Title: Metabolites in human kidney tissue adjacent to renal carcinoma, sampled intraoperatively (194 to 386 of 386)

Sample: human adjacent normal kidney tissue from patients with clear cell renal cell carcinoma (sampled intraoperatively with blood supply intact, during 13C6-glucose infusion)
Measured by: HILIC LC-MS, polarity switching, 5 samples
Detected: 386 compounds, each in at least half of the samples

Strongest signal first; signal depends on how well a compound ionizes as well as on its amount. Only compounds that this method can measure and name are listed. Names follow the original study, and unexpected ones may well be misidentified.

Histidine
Urocanic acid
CMP-N-acetylneuraminic acid
Cystine
Sphingomyelin
Homocitrulline
CAR 12:0;O
Aminoadipic acid
Pipecolic acid
Kynurenine
Disaccharide
4-Hydroxyproline
beta-Asp-Gly
N1-Methyl-2-pyridone-5-carboxamide
N-Acetylglutamine
Methionine sulfoxide
Anserine
Hydroxyhexadecanoic acid
N-Acetylasparagine
Xanthine
CAR 16:0;OH
CMP
CAR 8:0
Cyclic ADP-ribose
3,5-Di-tert-butyl-4-hydroxybenzaldehyde
Pentitol
N-Acetyltaurine
N-Acetylhexosamine phosphate
CAR 16:0;O
CDP-choline
Benzaldehyde
gamma-Glutamylglycine
o-Toluidine
Ketoisoleucine
Hydroxystearic acid
N-Acetylputrescine
CAR 10:0
gamma-Glutamylalanine
Propylurofuranate
CAR 20:4
2-tert-Butyl-4-ethylphenol
Saccharin
UTP
Guanine
Saccharopine
Decanoic acid
11-Eicosenoic acid
NADP+
Glycine
4-Pyridoxic acid
Saccharic acid
Theobromine
Dinoterb
CAR 12:1
Carnosine
GDP
2-Ethylhydracrylic acid
Sedoheptulose 7-phosphate
Eicosapentaenoic acid
FAD
DEET
2,5-Di-tert-butylhydroquinone
Glyceraldehyde 3-phosphate
Testosterone sulfate
N-Acetylhexosamine
Glyceric acid
epsilon-(gamma-Glutamyl)lysine
Hypotaurine
16-Hydroxyhexadecanoic acid
Glucosamine 6-phosphate
gamma-Glutamylproline
N-Acetylcarnosine
2-Octenedioic acid
Dihydroxyacetone phosphate
Cysteinylglycine
2-Methyl-3-hydroxybutyric acid
Suberic acid
2-Oxoisovaleric acid
Quinolinic acid
N4-Acetylcytidine
Imidazoleacetic acid
Triethyl phosphate
cAMP
Targinine
GDP-hexose
N-Formylmethionine
Undecanedicarboxylic acid
Piperine
Stearoylethanolamide
Arachidic acid
Sebacic acid
Formiminoglutamic acid
S-(2-Succinyl)cysteine
NADH
Caffeine
Octanoic acid
1,5-Naphthalenediamine
Phosphoenolpyruvic acid
10-Hydroxydecanoic acid
Erythritol
5,5-Dimethylhydantoin
Hydroxytryptophan
Asparaginyl-lysine
6-Phosphogluconic acid
Xanthosine
N8-Acetylspermidine
O-Succinylhomoserine
Ecgonine
NMN
GDP-fucose
Ureidopropionic acid
Orotic acid
Coenzyme A
4-Aminohippuric acid
Uracil
Valeric acid
Retinol
Methionine sulfone
Hexanoic acid
4-Hydroxy-3-methoxyphenylglycol sulfate
N-Acetylalanine
N-Butylbenzenesulfonamide
CAR 5:1
N2-Acetylornithine
Homocysteine
Cystathionine
Argininosuccinic acid
Deoxycytidine
Indole-3-acetic acid
N-Acetyltyrosine
GTP
N-Acetylisoleucine
N-Acetylvaline
Dihydrobiopterin
Deoxycholic acid
Acetyl-CoA
CDP
3-Hydroxydecanoic acid
Indole-3-lactic acid
Dodecanedioic acid
Succinyladenosine
Acetylcholine
Hexosamine phosphate
S-(2-Succinyl)glutathione
Salicyluric acid
Kynurenic acid
Undecanedioic acid
Salicylic acid
3-Hydroxydecanedioic acid
Cinnamic acid
Picolinic acid
Cortisone
Stachyose
NADPH
N-Acetylphenylalanine
4-Hydroxyphenylpyruvic acid
Thiamine
S-Lactoylglutathione
5-Hydroxylysine
5-Aminolevulinic acid
3-Hydroxydodecanoic acid
Glycylaspartic acid
Hydroxyoctanoic acid
N-Acetylmethionine
N-Acetylleucine
Cysteic acid
Androsterone glucuronide
N1,N12-Diacetylspermine
Palmitoleic acid
Cortisol
2-Hydroxymyristic acid
Allantoin
Adenylosuccinic acid
N-Acetyltryptophan
2-Aminooctanoic acid
FMN
Dihydroorotic acid
Cuminaldehyde
N-Formylkynurenine
Indole-3-pyruvic acid
Phenylacetylglycine
Ferulic acid 4-sulfate
Glycocholic acid
3-Hydroxykynurenine
Riboflavin
S-Sulfocysteine
Glycodeoxycholic acid
Dihydrouracil
FA 20:1
dTMP
Esomeprazole
Bupivacaine
Quinine